== At1g29470 Probable methyltransferase PMT24 in Arabidopsis thaliana [Q6NPR7] ==

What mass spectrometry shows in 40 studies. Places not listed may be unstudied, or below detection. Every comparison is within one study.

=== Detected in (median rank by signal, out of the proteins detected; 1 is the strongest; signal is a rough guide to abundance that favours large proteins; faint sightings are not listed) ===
- leaf trichomes [no. 320 of 940 (1 study)]
- leaf epidermis [no. 890 of 3700 (1 study)]
- leaf epidermis (Arabidopsis thaliana with Fusarium graminearum) [no. 910 of 3600 (1 study)]
- root [no. 1300 of 6600 (5 studies, 490 to 2900)]
- whole plant [no. 1200 of 4800 (4 studies, 410 to 2100)]
- leaf [no. 1000 of 2500 (7 studies, 320 to 1200)]
- seedling [no. 1500 of 4300 (11 studies, middle half 1200 to 1900)]
- rosette [no. 1600 of 4600 (2 studies, 1400 to 1800)]
- shoot [no. 1700 of 4400 (5 studies, 660 to 3300)]
- cultured cells [no. 1900 of 5100 (2 studies, 1600 to 2200)]
- seed [no. 4000 of 7800 (1 study)]

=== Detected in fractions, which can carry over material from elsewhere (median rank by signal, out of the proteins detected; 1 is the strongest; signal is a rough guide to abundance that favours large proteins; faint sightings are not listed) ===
- root, plasma membrane [no. 140 of 4800 (1 study)]
- hypocotyl, membranes [no. 250 of 910 (1 study)]
- chloroplasts [no. 690 of 3700 (1 study)]

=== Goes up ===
- phosphite vs phosphate-starved, in Arabidopsis thaliana suspension cell cultures: 1.5× (n=4)
- jasmonic acid vs control medium, in chromatin-enriched fraction of 5-day-old etiolated Arabidopsis thaliana al6 mutant seedling shoots: 8.5× (n=3)
- imbibed (48 h) vs freshly harvested seeds, polysomal fraction, in seeds of Arabidopsis thaliana accession Col-0: 5.1× (n=3)
- lincomycin vs untreated, in Col-0, in 6-day-old Arabidopsis thaliana Col-0 seedlings: 2.6× (n=3)
- lincomycin vs untreated, in gun1-102 mutant, in 6-day-old Arabidopsis thaliana gun1-102 mutant seedlings: 3.4× (n=3)
- proUBQ10::sfGFP-MfnG (OMY-producing) vs wild type, in shoots of 14-day-old Arabidopsis thaliana seedlings grown on MS Gelzan plates: 1.5× (n=3)

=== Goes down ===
- pNHP2 line vs wild type, in leaves of 28-day-old Arabidopsis thaliana plants: 1.6× (n=3)
- Cvi-0 vs Col-0, imbibed seeds, monosomal fraction, in seeds of Arabidopsis thaliana accession Cvi-0 vs seeds of Arabidopsis thaliana accession Col-0: 2.7× (n=3)
- Cvi-0 vs Col-0, imbibed seeds, polysomal fraction, in seeds of Arabidopsis thaliana accession Cvi-0 vs seeds of Arabidopsis thaliana accession Col-0: 6.1× (n=3)
- nitrogen starvation vs control with nitrogen, in Arabidopsis thaliana Col-0 plants: 1.6× (n=4)
- nitrogen starvation vs control with nitrogen, in atg5 knockout, in Arabidopsis thaliana plants: 2.1× (n=4)
- nitrogen starvation vs control with nitrogen, in atg7 knockout, in Arabidopsis thaliana plants: 1.9× (n=4)

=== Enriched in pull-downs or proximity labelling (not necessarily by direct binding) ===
- SWI3D-YFP pull-down vs YFP-only control, in anti-GFP pull-downs from three-week-old Arabidopsis thaliana plants: quantified only in SWI3D bait (n=3)

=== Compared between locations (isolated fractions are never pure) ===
- purified trichomes vs trichome-depleted leaf, in Arabidopsis thaliana: 13× higher (n=4)